**Oryctolagus cuniculus APEX1 DNA-(apurinic or apyrimidinic site) endonuclease**

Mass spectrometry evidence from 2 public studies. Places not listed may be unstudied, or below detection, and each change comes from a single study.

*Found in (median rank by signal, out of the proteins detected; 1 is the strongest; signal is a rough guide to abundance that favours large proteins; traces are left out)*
• liver; no. 460 of 1100 (1 study)
• liver (Oryctolagus cuniculus with Rabbit haemorrhagic disease virus); no. 780 of 1200 (1 study)
• heart left ventricle; no. 2000 of 4300 (1 study)